Saccharomyces cerevisiae ARG7 (Arginine biosynthesis bifunctional protein ArgJ, mitochondrial)

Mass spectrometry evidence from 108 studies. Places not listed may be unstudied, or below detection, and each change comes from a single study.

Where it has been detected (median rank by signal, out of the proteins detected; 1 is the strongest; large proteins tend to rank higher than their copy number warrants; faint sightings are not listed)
- cultured cells | #520 of 2900 (88 studies, middle half 310 to 810)
- colonies | #1200 of 2500 (1 study)
- meiotic cells | #1300 of 2600 (1 study)

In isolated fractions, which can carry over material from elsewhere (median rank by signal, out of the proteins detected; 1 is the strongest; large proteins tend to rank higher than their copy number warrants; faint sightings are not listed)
- cultured cells, mitochondria | #160 of 2600 (7 studies, 61 to 400)
- cultured cells, 3,000 g pellet | #250 of 3900 (1 study)
- cultured cells, 1,000 g pellet | #290 of 3900 (1 study)
- cultured cells, vacuoles | #260 of 2100 (1 study)
- cultured cells, chromatin | #440 of 4600 (1 study)
- cultured cells, soluble fraction | #350 of 1200 (1 study)
- cultured cells, nucleus | #770 of 3300 (1 study)
- cultured cells, 6,000 g pellet | #940 of 4000 (1 study)

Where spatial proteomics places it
- mitochondrion | yeast cells

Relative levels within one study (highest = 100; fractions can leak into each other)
- fractions of cultured cells: whole 100, carbonate-washed membranes 50, ER membranes, Rtn1 immunoisolation 43, crude membranes 34
- fractions of cultured cells: 50 kDa filter retentate 100, 100 kDa filter retentate 93, 30 kDa filter retentate 15
- fractions of cultured cells: 3,000 g pellet 100, 1,000 g pellet 82, 6,000 g pellet 15, cytosol 1, down to 12,000 g pellet 1

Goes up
- replicatively aged vs young cells, both in normal 2% dextrose — whole-cell extracts of Saccharomyces cerevisiae cells sorted by replicative age — 6.1-fold (n=3)
- ups1Δ vs wild type — Saccharomyces cerevisiae cells grown in synthetic complete glucose medium — 1.5-fold (n=4)
- tryptophan-lacking vs tryptophan-containing medium, both in hydroxyurea — ymr1∆ inp53∆ mutant Saccharomyces cerevisiae cells — 2.8-fold (n=3)
- 42 °C for 60 min vs 25 °C, Hsf1-depleted Msn2/4-deleted cells — Saccharomyces cerevisiae cells — 4.8-fold (n=3)
- 5 h vs 0 h in sporulation medium — diploid SK1 budding yeast cells — 1.6-fold (n=3)
- 10 h vs 0 h in sporulation medium — diploid SK1 budding yeast cells — 1.8-fold (n=3)
- pho81 deletion vs wild type, both under phosphate starvation — Saccharomyces cerevisiae W303-derived yeast cells — 2.2-fold (n=3)
- atg13 pho81 double deletion vs wild type, both under phosphate starvation — Saccharomyces cerevisiae W303-derived yeast cells — 1.9-fold (n=3)
- desiccated and rehydrated soluble fraction vs total lysate — clarified lysate of Saccharomyces cerevisiae BY4742 cells from log-phase culture — 2.3-fold (n=3)

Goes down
- atg13 deletion vs wild type, both under nitrogen starvation — Saccharomyces cerevisiae W303-derived yeast cells — 1.5-fold (n=3)
- atg13 pho81 double deletion vs wild type, both under nitrogen starvation — Saccharomyces cerevisiae W303-derived yeast cells — 1.6-fold (n=3)

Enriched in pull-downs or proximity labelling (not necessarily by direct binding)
- wild-type uS5-FTP pull-down vs FTP alone — FTP affinity purifications from Saccharomyces cerevisiae cells — quantified only in uS5 wild type (n=4)
- ALFA-tagged Lcb1 lacking transmembrane helix 1 pull-down vs untagged control pull-down — anti-ALFA pull-downs from Saccharomyces cerevisiae cells — 2.2-fold (n=3)
- intermembrane space APEX vs no APEX, wild type — streptavidin pull-downs of biotinylated proteins from isolated mitochondria of Saccharomyces cerevisiae — quantified only in WT IMS-APEX (n=4)

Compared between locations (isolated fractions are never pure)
- Elo3-isolated ER membranes vs whole cell lysate — Saccharomyces cerevisiae cells expressing Elo3 bait grown in SCD complete medium — 2.9-fold lower (n=3)
- Rtn1-isolated ER membranes vs whole cell lysate — Saccharomyces cerevisiae cells expressing Rtn1 bait grown in SCD complete medium — 2.3-fold lower (n=3)

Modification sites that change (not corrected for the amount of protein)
- T6 phosphorylation (Q04728): nitrogen starvation vs exponential growth, wild type — Saccharomyces cerevisiae wild-type cells grown in synthetic dextrose complete medium — 1.7-fold lower (n=6)